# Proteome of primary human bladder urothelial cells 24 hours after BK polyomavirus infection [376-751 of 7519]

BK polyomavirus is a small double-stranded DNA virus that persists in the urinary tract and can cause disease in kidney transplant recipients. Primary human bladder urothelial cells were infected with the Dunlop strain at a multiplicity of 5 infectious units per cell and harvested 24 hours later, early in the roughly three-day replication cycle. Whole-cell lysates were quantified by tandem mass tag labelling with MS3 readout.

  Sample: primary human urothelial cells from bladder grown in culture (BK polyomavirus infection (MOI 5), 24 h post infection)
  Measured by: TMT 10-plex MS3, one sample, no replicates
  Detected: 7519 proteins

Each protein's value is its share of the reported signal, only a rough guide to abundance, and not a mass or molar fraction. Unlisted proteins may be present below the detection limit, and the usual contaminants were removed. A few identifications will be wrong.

Gene	Accession	Description	Share (%)
RPL31	P62899	Large ribosomal subunit protein eL31	0.044
PPIB	P23284	Peptidyl-prolyl cis-trans isomerase B	0.043
RNF213	Q63HN8	E3 ubiquitin-protein ligase RNF213	0.043
ACAT2	Q9BWD1	Acetyl-CoA acetyltransferase, cytosolic	0.043
SCRIB	Q14160	Protein scribble homolog	0.043
RPL17	P18621	Large ribosomal subunit protein uL22	0.043
NSUN2	Q08J23	RNA cytosine C(5)-methyltransferase NSUN2	0.043
PAICS	P22234	Bifunctional phosphoribosylaminoimidazole carboxylase/phosphoribosylaminoimidazole succinocarboxamide synthetase	0.043
NARS1	O43776	Asparagine--tRNA ligase, cytoplasmic	0.043
CKMT1A	P12532	Creatine kinase U-type, mitochondrial	0.043
CLIP1	P30622	CAP-Gly domain-containing linker protein 1	0.043
USP14	P54578	Ubiquitin carboxyl-terminal hydrolase 14	0.043
BZW1	Q7L1Q6	eIF5-mimic protein 2	0.043
DDX21	Q9NR30	Nucleolar RNA helicase 2	0.043
RPS6KA1	Q15418	Ribosomal protein S6 kinase alpha-1	0.043
PSMC2	P35998	26S proteasome regulatory subunit 7	0.043
TOMM70	O94826	Mitochondrial import receptor subunit TOM70	0.043
TOP2B	Q02880	DNA topoisomerase 2-beta	0.043
VPS13C	Q709C8	Intermembrane lipid transfer protein VPS13C	0.043
BTF3	P20290	Transcription factor BTF3	0.043
RPL35A	P18077	Large ribosomal subunit protein eL33	0.043
AFDN	J3KN01	Afadin	0.043
EFTUD2	Q15029	116 kDa U5 small nuclear ribonucleoprotein component	0.043
KHDRBS1	Q07666	KH domain-containing, RNA-binding, signal transduction-associated protein 1	0.043
MAST4	O15021	Microtubule-associated serine/threonine-protein kinase 4	0.042
OPTN	Q96CV9	Optineurin	0.042
MTREX	P42285	Exosome RNA helicase MTR4	0.042
ACIN1	Q9UKV3	Apoptotic chromatin condensation inducer in the nucleus	0.042
ARPC3	O15145	Actin-related protein 2/3 complex subunit 3	0.042
LTA4H	P09960	Leukotriene A-4 hydrolase	0.042
MICALL1	Q8N3F8	MICAL-like protein 1	0.042
NIBAN2	Q96TA1	Protein Niban 2	0.042
POLR2A	P24928	DNA-directed RNA polymerase II subunit RPB1	0.042
AKAP9	Q99996	A-kinase anchor protein 9	0.042
NOMO2	Q5JPE7	BOS complex subunit NOMO2	0.042
ARHGDIB	P52566	Rho GDP-dissociation inhibitor 2	0.042
OPA1	O60313	Dynamin-like GTPase OPA1, mitochondrial	0.041
UBE2N	P61088	Ubiquitin-conjugating enzyme E2 N	0.041
GSTK1	Q9Y2Q3	Glutathione S-transferase kappa 1	0.041
ACTR2	P61160	Actin-related protein 2	0.041
TACSTD2	P09758	Tumor-associated calcium signal transducer 2	0.041
RPS7	P62081	Small ribosomal subunit protein eS7	0.041
DDX5	J3KTA4	Probable ATP-dependent RNA helicase DDX5	0.041
AGRN	O00468	Agrin	0.041
DDX17	Q92841	Probable ATP-dependent RNA helicase DDX17	0.041
GLG1	Q92896	Golgi apparatus protein 1	0.041
RBMX	P38159	RNA-binding motif protein, X chromosome	0.041
PCBP1	Q15365	Poly(rC)-binding protein 1	0.041
PGD	P52209	6-phosphogluconate dehydrogenase, decarboxylating	0.041
ATP5PB	P24539	ATP synthase peripheral stalk subunit b, mitochondrial	0.04
VPS4B	O75351	Vacuolar protein sorting-associated protein 4B	0.04
TP53BP1	Q12888	TP53-binding protein 1	0.04
ARPC2	O15144	Actin-related protein 2/3 complex subunit 2	0.04
EIF3I	Q13347	Eukaryotic translation initiation factor 3 subunit I	0.04
MYO5A	Q9Y4I1	Unconventional myosin-Va	0.04
CS	O75390	Citrate synthase, mitochondrial	0.04
ATAD3B	Q5T9A4	ATPase family AAA domain-containing protein 3B	0.04
NAP1L1	P55209	Nucleosome assembly protein 1-like 1	0.04
RDX	P35241	Radixin	0.04
SLC25A5	P05141	ADP/ATP translocase 2	0.04
PDHB	P11177	Pyruvate dehydrogenase E1 component subunit beta, mitochondrial	0.04
ERO1A	Q96HE7	ERO1-like protein alpha	0.04
RRM1	P23921	Ribonucleoside-diphosphate reductase large subunit	0.04
KHSRP	Q92945	Far upstream element-binding protein 2	0.04
CDH1	P12830	Cadherin-1	0.04
FAM83H	Q6ZRV2	Protein FAM83H	0.04
VAPA	Q9P0L0	Vesicle-associated membrane protein-associated protein A	0.04
OXCT1	P55809	Succinyl-CoA:3-ketoacid coenzyme A transferase 1, mitochondrial	0.04
ABCE1	P61221	ATP-binding cassette sub-family E member 1	0.04
NUP98	P52948	Nuclear pore complex protein Nup98-Nup96	0.04
DDB1	Q16531	DNA damage-binding protein 1	0.04
RPS5	P46782	Small ribosomal subunit protein uS7	0.04
CARS1	P49589	Cysteine--tRNA ligase, cytoplasmic	0.04
TFRC	P02786	Transferrin receptor protein 1	0.04
IGF2BP2	F8W930	Insulin-like growth factor 2 mRNA-binding protein 2	0.04
ITGA2	P17301	Integrin alpha-2	0.04
AGL	P35573	Glycogen debranching enzyme	0.039
ACOT9	Q9Y305	Acyl-coenzyme A thioesterase 9, mitochondrial	0.039
EIF3H	B3KS98	Eukaryotic translation initiation factor 3 subunit H	0.039
MYH14	Q7Z406	Myosin-14	0.039
METAP2	P50579	Methionine aminopeptidase 2	0.039
ZYX	Q15942	Zyxin	0.039
PTBP1	P26599	Polypyrimidine tract-binding protein 1	0.039
HNRNPUL1	Q9BUJ2	Heterogeneous nuclear ribonucleoprotein U-like protein 1	0.039
THRAP3	Q9Y2W1	Thyroid hormone receptor-associated protein 3	0.039
NUP205	Q92621	Nuclear pore complex protein Nup205	0.039
PPA1	Q15181	Inorganic pyrophosphatase	0.039
SRRT	Q9BXP5	Serrate RNA effector molecule homolog	0.039
RPS23	P62266	Small ribosomal subunit protein uS12	0.039
HECTD1	Q9ULT8	E3 ubiquitin-protein ligase HECTD1	0.039
RPLP0	P05388	Large ribosomal subunit protein uL10	0.039
LARP1	Q6PKG0	La-related protein 1	0.039
RPL7	P18124	Large ribosomal subunit protein uL30	0.038
SF3B3	Q15393	Splicing factor 3B subunit 3	0.038
HSPG2	P98160	Basement membrane-specific heparan sulfate proteoglycan core protein	0.038
RPL32	F8W727	60S ribosomal protein L32	0.038
G6PD	P11413	Glucose-6-phosphate 1-dehydrogenase	0.038
EIF3E	P60228	Eukaryotic translation initiation factor 3 subunit E	0.038
PLIN4	Q96Q06	Perilipin-4	0.038
G3BP1	Q13283	Ras GTPase-activating protein-binding protein 1	0.038
PPP1R12A	O14974	Protein phosphatase 1 regulatory subunit 12A	0.038
SF1	Q15637	Splicing factor 1	0.038
GTF2I	P78347	General transcription factor II-I	0.038
HNRNPD	Q14103	Heterogeneous nuclear ribonucleoprotein D0	0.038
PSMD11	O00231	26S proteasome non-ATPase regulatory subunit 11	0.038
ECHS1	P30084	Enoyl-CoA hydratase, mitochondrial	0.038
SMC2	O95347	Structural maintenance of chromosomes protein 2	0.038
EIF2S3	P41091	Eukaryotic translation initiation factor 2 subunit 3	0.038
CTTN	Q14247	Src substrate cortactin	0.038
GCLC	P48506	Glutamate--cysteine ligase catalytic subunit	0.037
EIF2S1	P05198	Eukaryotic translation initiation factor 2 subunit 1	0.037
A2ML1	A8K2U0	Alpha-2-macroglobulin-like protein 1	0.037
HCFC1	A6NEM2	Host cell factor 1	0.037
PRKCSH	K7ELL7	Glucosidase 2 subunit beta	0.037
YWHAG	P61981	14-3-3 protein gamma	0.037
CAPZB	B1AK88	F-actin-capping protein subunit beta	0.037
CDC5L	Q99459	Cell division cycle 5-like protein	0.037
AP2B1	P63010	AP-2 complex subunit beta	0.037
SUPT6H	Q7KZ85	Transcription elongation factor SPT6	0.037
HARS1	P12081	Histidine--tRNA ligase, cytoplasmic	0.037
PSMB7	Q99436	Proteasome subunit beta type-7	0.037
ITPR3	Q14573	Inositol 1,4,5-trisphosphate-gated calcium channel ITPR3	0.037
NAMPT	P43490	Nicotinamide phosphoribosyltransferase	0.037
LTN1	O94822	E3 ubiquitin-protein ligase listerin	0.037
SUPT16H	Q9Y5B9	FACT complex subunit SPT16	0.037
ETF1	P62495	Eukaryotic peptide chain release factor subunit 1	0.037
PRRC2A	P48634	Protein PRRC2A	0.037
ROCK2	O75116	Rho-associated protein kinase 2	0.037
EIF4A2	Q14240	Eukaryotic initiation factor 4A-II	0.037
ABCF1	Q8NE71	ATP-binding cassette sub-family F member 1	0.037
CAPG	P40121	Macrophage-capping protein	0.037
AIFM1	O95831	Apoptosis-inducing factor 1, mitochondrial	0.037
SLFN5	Q08AF3	Schlafen family member 5	0.037
NDUFS1	P28331	NADH-ubiquinone oxidoreductase 75 kDa subunit, mitochondrial	0.037
SKIC3	Q6PGP7	Superkiller complex protein 3	0.037
RPS13	P62277	Small ribosomal subunit protein uS15	0.037
PNN	Q9H307	Pinin	0.036
COG2	Q14746	Conserved oligomeric Golgi complex subunit 2	0.036
MICAL3	Q7RTP6	[F-actin]-monooxygenase MICAL3	0.036
GLO1	Q04760	Lactoylglutathione lyase	0.036
ST13	P50502	Hsc70-interacting protein	0.036
NAT10	Q9H0A0	RNA cytidine acetyltransferase	0.036
VPS35	Q96QK1	Vacuolar protein sorting-associated protein 35	0.036
MYO1E	Q12965	Unconventional myosin-Ie	0.036
RRP12	Q5JTH9	RRP12-like protein	0.036
LGALS1	P09382	Galectin-1	0.036
EIF3F	B3KSH1	Eukaryotic translation initiation factor 3 subunit F	0.036
RPS6	P62753	Small ribosomal subunit protein eS6	0.036
ACSL3	O95573	Fatty acid CoA ligase Acsl3	0.036
GOT2	P00505	Aspartate aminotransferase, mitochondrial	0.036
QARS1	P47897	Glutamine--tRNA ligase	0.036
MYO1C	O00159	Unconventional myosin-Ic	0.036
HDGF	P51858	Hepatoma-derived growth factor	0.036
SEPTIN2	Q15019	Septin-2	0.036
SPAG9	O60271	C-Jun-amino-terminal kinase-interacting protein 4	0.036
SH3PXD2A	Q5TCZ1	SH3 and PX domain-containing protein 2A	0.036
BCLAF1	Q9NYF8	Bcl-2-associated transcription factor 1	0.036
KARS1	Q15046	Lysine--tRNA ligase	0.036
PRDX6	P30041	Peroxiredoxin-6	0.036
RAI14	Q9P0K7	Ankycorbin	0.036
NOP2	P46087	28S rRNA (cytosine(4447)-C(5))-methyltransferase	0.036
PSMA5	P28066	Proteasome subunit alpha type-5	0.036
ITGAV	P06756	Integrin alpha-V	0.036
SVIL	O95425	Supervillin	0.036
UGP2	E7EUC7	UTP--glucose-1-phosphate uridylyltransferase	0.036
SMC3	Q9UQE7	Structural maintenance of chromosomes protein 3	0.036
RPL21	P46778	Large ribosomal subunit protein eL21	0.036
ALDH1L1	O75891	Cytosolic 10-formyltetrahydrofolate dehydrogenase	0.036
MYL6	G3V1V0	Myosin light polypeptide 6	0.036
LRBA	P50851	Lipopolysaccharide-responsive and beige-like anchor protein	0.036
XPNPEP1	Q9NQW7	Xaa-Pro aminopeptidase 1	0.036
ETFB	P38117	Electron transfer flavoprotein subunit beta	0.035
TALDO1	P37837	Transaldolase	0.035
SERPINH1	P50454	Serpin H1	0.035
COPS3	Q9UNS2	COP9 signalosome complex subunit 3	0.035
NOP58	Q9Y2X3	Nucleolar protein 58	0.035
UTP20	O75691	Small subunit processome component 20 homolog	0.035
SSRP1	Q08945	FACT complex subunit SSRP1	0.035
HEXB	P07686	Beta-hexosaminidase subunit beta	0.035
ATXN2L	Q8WWM7	Ataxin-2-like protein	0.035
RAB1A	P62820	Ras-related protein Rab-1A	0.035
SCEL	O95171	Sciellin	0.035
SPATS2L	Q9NUQ6	SPATS2-like protein	0.035
DPP3	G3V180	Dipeptidyl peptidase 3	0.035
ARFGEF1	Q9Y6D6	Brefeldin A-inhibited guanine nucleotide-exchange protein 1	0.035
GEMIN5	Q8TEQ6	Gem-associated protein 5	0.035
PCBP2	Q15366	Poly(rC)-binding protein 2	0.035
GIGYF2	Q6Y7W6	GRB10-interacting GYF protein 2	0.035
ERC1	Q8IUD2	ELKS/Rab6-interacting/CAST family member 1	0.035
NUP214	P35658	Nuclear pore complex protein Nup214	0.035
DDX1	Q92499	ATP-dependent RNA helicase DDX1	0.035
DHX30	Q7L2E3	ATP-dependent RNA helicase DHX30	0.035
EIF3L	B0QY89	Eukaryotic translation initiation factor 3 subunit L	0.035
ILF2	Q12905	Interleukin enhancer-binding factor 2	0.035
SQOR	Q9Y6N5	Sulfide:quinone oxidoreductase, mitochondrial	0.035
HEATR1	Q9H583	HEAT repeat-containing protein 1	0.034
PTBP3	O95758	Polypyrimidine tract-binding protein 3	0.034
PALLD	Q8WX93	Palladin	0.034
ANKFY1	Q9P2R3	Rabankyrin-5	0.034
UGDH	O60701	UDP-glucose 6-dehydrogenase	0.034
CAMSAP2	Q08AD1	Calmodulin-regulated spectrin-associated protein 2	0.034
NUP153	P49790	Nuclear pore complex protein Nup153	0.034
SEC31A	D6REX3	Protein transport protein Sec31A	0.034
NUDC	Q9Y266	Nuclear migration protein nudC	0.034
PITRM1	Q5JRX3	Presequence protease, mitochondrial	0.034
GANAB	Q14697	Neutral alpha-glucosidase AB	0.034
ALDH18A1	P54886	Delta-1-pyrroline-5-carboxylate synthase	0.034
S100A14	Q9HCY8	Protein S100-A14	0.034
RNPEP	Q9H4A4	Aminopeptidase B	0.034
BAIAP2	I3L4C2	Brain-specific angiogenesis inhibitor 1-associated protein 2	0.034
CLIC4	Q9Y696	Chloride intracellular channel protein 4	0.034
SSBP1	Q04837	Single-stranded DNA-binding protein, mitochondrial	0.034
ACAA1	P09110	3-ketoacyl-CoA thiolase, peroxisomal	0.034
TXN	P10599	Thioredoxin	0.034
AFG3L2	Q9Y4W6	Mitochondrial inner membrane m-AAA protease component AFG3L2	0.034
SHMT2	P34897	Serine hydroxymethyltransferase, mitochondrial	0.034
FAM120A	Q9NZB2	Constitutive coactivator of PPAR-gamma-like protein 1	0.034
OGDH	E9PCR7	2-oxoglutarate dehydrogenase, mitochondrial	0.034
RPL11	P62913	Large ribosomal subunit protein uL5	0.034
RO60	P10155	RNA-binding protein RO60	0.034
PUF60	Q9UHX1	Poly(U)-binding-splicing factor PUF60	0.034
DDX23	Q9BUQ8	Probable ATP-dependent RNA helicase DDX23	0.033
LMO7	Q8WWI1	LIM domain only protein 7	0.033
AP2A1	O95782	AP-2 complex subunit alpha-1	0.033
MTA2	O94776	Metastasis-associated protein MTA2	0.033
LRRC47	Q8N1G4	Leucine-rich repeat-containing protein 47	0.033
FARSB	Q9NSD9	Phenylalanine--tRNA ligase beta subunit	0.033
FUBP3	Q96I24	Far upstream element-binding protein 3	0.033
AHCTF1	Q8WYP5	Protein ELYS	0.033
PACSIN2	Q9UNF0	Protein kinase C and casein kinase substrate in neurons protein 2	0.033
HNRNPAB	Q99729	Heterogeneous nuclear ribonucleoprotein A/B	0.033
ESD	P10768	S-formylglutathione hydrolase	0.033
SRPRA	P08240	Signal recognition particle receptor subunit alpha	0.033
LONP1	P36776	Lon protease homolog, mitochondrial	0.033
TRIP10	Q15642	Cdc42-interacting protein 4	0.033
XRN2	Q9H0D6	5'-3' exoribonuclease 2	0.033
EPS8L2	Q9H6S3	Epidermal growth factor receptor kinase substrate 8-like protein 2	0.033
GJB2	P29033	Gap junction beta-2 protein	0.033
STAT1	P42224	Signal transducer and activator of transcription 1-alpha/beta	0.033
GAK	O14976	Cyclin-G-associated kinase	0.033
PSTPIP2	Q9H939	Proline-serine-threonine phosphatase-interacting protein 2	0.033
CLASP1	Q7Z460	CLIP-associating protein 1	0.033
AP3D1	O14617	AP-3 complex subunit delta-1	0.033
EIF5	P55010	Eukaryotic translation initiation factor 5	0.033
UBA2	Q9UBT2	SUMO-activating enzyme subunit 2	0.033
TFG	Q92734	Protein TFG	0.033
LETM1	O95202	Mitochondrial proton/calcium exchanger protein	0.032
TLN2	Q9Y4G6	Talin-2	0.032
RSL1D1	O76021	Ribosomal L1 domain-containing protein 1	0.032
PRMT1	Q99873	Protein arginine N-methyltransferase 1	0.032
CCAR2	Q8N163	Cell cycle and apoptosis regulator protein 2	0.032
RBM39	Q14498	RNA-binding protein 39	0.032
SON	P18583	Protein SON	0.032
HMGB1	P09429	High mobility group protein B1	0.032
PSMA1	P25786	Proteasome subunit alpha type-1	0.032
EIF2A	Q9BY44	Eukaryotic translation initiation factor 2A	0.032
TMED10	P49755	Transmembrane emp24 domain-containing protein 10	0.032
PARP4	Q9UKK3	Protein mono-ADP-ribosyltransferase PARP4	0.032
SH3BP1	Q9Y3L3	SH3 domain-binding protein 1	0.032
CAVIN1	Q6NZI2	Caveolae-associated protein 1	0.032
SAMD9	Q5K651	Sterile alpha motif domain-containing protein 9	0.032
BICD2	Q8TD16	Protein bicaudal D homolog 2	0.032
YWHAH	Q04917	14-3-3 protein eta	0.032
MIA3	Q5JRA6	Transport and Golgi organization protein 1 homolog	0.032
SLTM	Q9NWH9	SAFB-like transcription modulator	0.032
CLASP2	O75122	CLIP-associating protein 2	0.032
RBM25	P49756	RNA-binding protein 25	0.032
RPL6	Q02878	Large ribosomal subunit protein eL6	0.032
MAP2K2	P36507	Dual specificity mitogen-activated protein kinase kinase 2	0.032
USP5	P45974	Ubiquitin carboxyl-terminal hydrolase 5	0.032
ANXA4	P09525	Annexin A4	0.032
UBTF	P17480	Nucleolar transcription factor 1	0.032
LASP1	Q14847	LIM and SH3 domain protein 1	0.032
CNN3	Q15417	Calponin-3	0.032
IMPDH2	P12268	Inosine-5'-monophosphate dehydrogenase 2	0.032
RPN1	P04843	Dolichyl-diphosphooligosaccharide--protein glycosyltransferase subunit 1	0.032
PLXNB2	O15031	Plexin-B2	0.032
INPP4B	O15327	Inositol polyphosphate 4-phosphatase type II	0.032
UBE2O	Q9C0C9	(E3-independent) E2 ubiquitin-conjugating enzyme	0.032
CD2AP	Q9Y5K6	CD2-associated protein	0.032
EPB41L2	O43491	Band 4.1-like protein 2	0.032
NCKAP1	Q9Y2A7	Nck-associated protein 1	0.032
BAZ1B	Q9UIG0	Tyrosine-protein kinase BAZ1B	0.032
UMPS	P11172	Uridine 5'-monophosphate synthase	0.031
ERP44	Q9BS26	Endoplasmic reticulum resident protein 44	0.031
NOTCH1	P46531	Neurogenic locus notch homolog protein 1	0.031
KLC1	E7EVH7	Kinesin light chain 1	0.031
UNC45A	Q9H3U1	Protein unc-45 homolog A	0.031
SERPINB2	P05120	Plasminogen activator inhibitor 2	0.031
AACS	Q86V21	Acetoacetyl-CoA synthetase	0.031
DNAJB1	P25685	DnaJ homolog subfamily B member 1	0.031
WDR44	Q5JSH3	WD repeat-containing protein 44	0.031
DPYSL2	Q16555	Dihydropyrimidinase-related protein 2	0.031
RTRAF	Q9Y224	RNA transcription, translation and transport factor protein	0.031
IPO7	O95373	Importin-7	0.031
UBR5	O95071	E3 ubiquitin-protein ligase UBR5	0.031
NSF	P46459	Vesicle-fusing ATPase	0.031
MACROH2A1	O75367	Core histone macro-H2A.1	0.031
HNRNPH1	G8JLB6	Heterogeneous nuclear ribonucleoprotein H	0.031
PRPF6	O94906	Pre-mRNA-processing factor 6	0.031
PRDX5	P30044	Peroxiredoxin-5, mitochondrial	0.031
WASHC2A	Q641Q2	WASH complex subunit 2A	0.031
IL18	Q14116	Interleukin-18	0.031
ARPC1A	Q92747	Actin-related protein 2/3 complex subunit 1A	0.031
ITGA6	P23229	Integrin alpha-6	0.031
NANS	Q9NR45	N-acetylneuraminate-9-phosphate synthase	0.031
PDS5B	Q9NTI5	Sister chromatid cohesion protein PDS5 homolog B	0.031
ATP6V1A	P38606	V-type proton ATPase catalytic subunit A	0.031
MYO1D	O94832	Unconventional myosin-Id	0.031
PRPF3	O43395	U4/U6 small nuclear ribonucleoprotein Prp3	0.031
IDE	P14735	Insulin-degrading enzyme	0.031
HPGD	P15428	15-hydroxyprostaglandin dehydrogenase [NAD(+)]	0.031
CSTF3	Q12996	Cleavage stimulation factor subunit 3	0.031
ANKRD17	O75179	Ankyrin repeat domain-containing protein 17	0.031
DNAJC3	Q13217	DnaJ homolog subfamily C member 3	0.031
CUL2	Q13617	Cullin-2	0.031
MTOR	P42345	Serine/threonine-protein kinase mTOR	0.031
ABCF2	Q9UG63	ATP-binding cassette sub-family F member 2	0.031
RECQL	P46063	ATP-dependent DNA helicase Q1	0.031
PRKCD	Q05655	Protein kinase C delta type	0.031
PTPRF	P10586	Receptor-type tyrosine-protein phosphatase F	0.031
PFKM	P08237	ATP-dependent 6-phosphofructokinase, muscle type	0.031
ZNF185	O15231	Zinc finger protein 185	0.031
RPL23	P62829	Large ribosomal subunit protein uL14	0.031
ALDH1L2	Q3SY69	Mitochondrial 10-formyltetrahydrofolate dehydrogenase	0.031
DDX24	Q9GZR7	ATP-dependent RNA helicase DDX24	0.031
PTGR1	Q14914	Prostaglandin reductase 1	0.031
C6orf132	Q5T0Z8	Uncharacterized protein C6orf132	0.03
SNRNP70	P08621	U1 small nuclear ribonucleoprotein 70 kDa	0.03
PSMD3	O43242	26S proteasome non-ATPase regulatory subunit 3	0.03
PDS5A	Q29RF7	Sister chromatid cohesion protein PDS5 homolog A	0.03
SEC23B	Q15437	Protein transport protein Sec23B	0.03
SRP68	Q9UHB9	Signal recognition particle subunit SRP68	0.03
RABGAP1	Q9Y3P9	Rab GTPase-activating protein 1	0.03
RPL23A	P62750	Large ribosomal subunit protein uL23	0.03
EHD4	Q9H223	EH domain-containing protein 4	0.03
GSS	P48637	Glutathione synthetase	0.03
TPP2	Q5VZU9	Tripeptidyl-peptidase 2	0.03
NIBAN1	Q9BZQ8	Protein Niban 1	0.03
GLUD1	P00367	Glutamate dehydrogenase 1, mitochondrial	0.03
DNAJA2	O60884	DnaJ homolog subfamily A member 2	0.03
MISP	Q8IVT2	Mitotic interactor and substrate of PLK1	0.03
SARG	Q9BW04	Specifically androgen-regulated gene protein	0.03
EIF3G	O75821	Eukaryotic translation initiation factor 3 subunit G	0.03
MARS1	P56192	Methionine--tRNA ligase, cytoplasmic	0.03
ITGB6	P18564	Integrin beta-6	0.03
NCAPD2	Q15021	Condensin complex subunit 1	0.03
BOD1L1	Q8NFC6	Biorientation of chromosomes in cell division protein 1-like 1	0.03
SMARCA5	O60264	SWI/SNF-related matrix-associated actin-dependent regulator of chromatin subfamily A member 5	0.03
MCM3	P25205	DNA replication licensing factor MCM3	0.03
WARS1	P23381	Tryptophan--tRNA ligase, cytoplasmic	0.03
USO1	O60763	General vesicular transport factor p115	0.029
ETFA	P13804	Electron transfer flavoprotein subunit alpha, mitochondrial	0.029
ATP5PD	O75947	ATP synthase peripheral stalk subunit d, mitochondrial	0.029
DNAJC13	O75165	DnaJ homolog subfamily C member 13	0.029
RPL19	P84098	Large ribosomal subunit protein eL19	0.029
MCTS1	Q9ULC4	Malignant T-cell-amplified sequence 1	0.029
UBAP2L	Q14157	Ubiquitin-associated protein 2-like	0.029
HSDL2	Q6YN16	Hydroxysteroid dehydrogenase-like protein 2	0.029
SLC25A3	Q00325	Solute carrier family 25 member 3	0.029
KIAA1217	Q5T5P2	Sickle tail protein homolog	0.029
VDAC2	P45880	Non-selective voltage-gated ion channel VDAC2	0.029
FUBP1	B4DT31	Far upstream element-binding protein 1	0.029
ACADVL	P49748	Very long-chain specific acyl-CoA dehydrogenase, mitochondrial	0.029
TRAP1	Q12931	Heat shock protein 75 kDa, mitochondrial	0.029
MANF	P55145	Mesencephalic astrocyte-derived neurotrophic factor	0.029
STAT6	P42226	Signal transducer and activator of transcription 6	0.029
UAP1	Q16222	UDP-N-acetylhexosamine pyrophosphorylase	0.029
STRAP	Q9Y3F4	Serine-threonine kinase receptor-associated protein	0.029
RANGAP1	P46060	Ran GTPase-activating protein 1	0.029
DIS3	Q9Y2L1	Exosome complex exonuclease RRP44	0.029
MTR	Q99707	Methionine synthase	0.029
MARCKS	P29966	Myristoylated alanine-rich C-kinase substrate	0.029
SF3A1	Q15459	Splicing factor 3A subunit 1	0.029
CUL1	Q13616	Cullin-1	0.029
PSMC4	P43686	26S proteasome regulatory subunit 6B	0.029